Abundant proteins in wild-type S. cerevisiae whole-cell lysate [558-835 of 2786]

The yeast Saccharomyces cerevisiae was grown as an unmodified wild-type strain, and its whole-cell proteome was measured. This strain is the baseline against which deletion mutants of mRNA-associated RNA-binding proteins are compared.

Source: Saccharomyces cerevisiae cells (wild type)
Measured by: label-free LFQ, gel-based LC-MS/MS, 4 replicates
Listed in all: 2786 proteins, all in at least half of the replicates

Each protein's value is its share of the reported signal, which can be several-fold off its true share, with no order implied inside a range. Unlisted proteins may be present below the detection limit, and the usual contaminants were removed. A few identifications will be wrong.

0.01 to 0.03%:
AAH1
ABP140
AHA1
AIM17
AIM29
AIM45
ALO1
AMD1
ARG4
ARO7
ARO9
ATP3
BBC1
BCP1
BDH1
BNA3
BNA6
BRX1
CAJ1
CAP1
CBR1
CCP1
CCS1
CDC12
CDC28
CDC3
CHA1
CIC1
CIR1
CKA2
CPS1
CRN1
CSE1
CTR9
DBP5
DEF1
DNM1
DPH5
DSK2
DUT1
ECM29
ECM33
EHT1
EMP47
ERG1
ERG26
ERG27
ERG5
ERG8
ERP1
ERV25
ERV46
ESS1
ETR1
ETT1
FCY1
FMP41
FOL2
FSH1
GAR1
GCD2
GCS1
GCV3
GDA1
GET4
GGA2
GLO2
GLO3
GPD2
GRX1
GSF2
GSH2
HAS1
HCH1
HEK2
HEM1
HEM14
HEM2
HEM3
HGH1
HMO1
HMT1
HOM3
HSP78
IDI1
IKI3
ILV6
IMD2/IMD1
ISW1
KAP95
KRE2
KRE33
LAP2
LHS1
LSG1
LYS1
LYS21
LYS4
MAP2
MDH3
MDY2
MET22
MET5
MET7
MEU1
MGE1
MLP1
MNN1
MNN2
MNN5
MNN9
MPD2
MRP8
MSS116
MTC1
MTR4
MXR1
MYO2
MYO5
NAP1
NCE102
NDE1
NIF3
NIT3
NMT1
NOC2
NOG2
NOP13
NPL3
NSE3
NUM1
NUP1
NUP159
OLE1
OSH7
OXP1
PAN5
PAT1
PCM1
PCS60
PDR16
PDR5
PDX1
PGA3
PHB1
PHB2
PHO12/PHO11
PHO3
PHO81
PHO91
PIM1
PMR1
PNO1
PPT1
PPX1
PRC1
PRE1
PRE10
PRE7
PRE9
PRP43
PRS1
PRS4
PSE1
PST2
PSY2
PUB1
PUP2
PUS7
PUT2
PWP1
PYC1
QNS1
RBG2
REB1
RET2
RHO1
RIM1
RPA49
RPB5
RPC10
RPE1
RPL14B
RPL24B
RPL37B
RPL9A
RPN11
RPO31
RQC2
RRP12
RTF1
RVB2
RVS161
RVS167
SBA1
SCS2
SEC13
SEC4
SER2
SER3
SEY1
SFB3
SFH5
SHE10
SHP1
SKI2
SKI3
SPN1
SRM1
SRO9
SRP54
SRP68
SRP72
SSA4
SSD1
SSE2
SSO1
SSS1
STE23
STE24
STH1
SUI1
SUI3
SVF1
SWP1
TCB1
TCB2
THR1
TIF35
TIF4632
TIM44
TMA46
TOM1
TOM40
TPA1
TPD3
TPS3
TRM1
TRM3
TRM82
TSR1
TUP1
TY1B-ER1/TY1B-A
UBA2
UBC9
UFD2
UGA1
URA6
URA8
UTP10
UTP22
VAC8
VIP1
VMA8
VPH1
VPS13
WBP1
YBL036C
YBT1
YCF1
YGK1
YHM2
YIP3
YJL055W
YJL068C
YKL033W-A
YKT6
YMR027W
YNL134C
YOL057W
YPD1
YPR148C
YPT1
YPT31
YPT52
YPT7
YTM1
ZPR1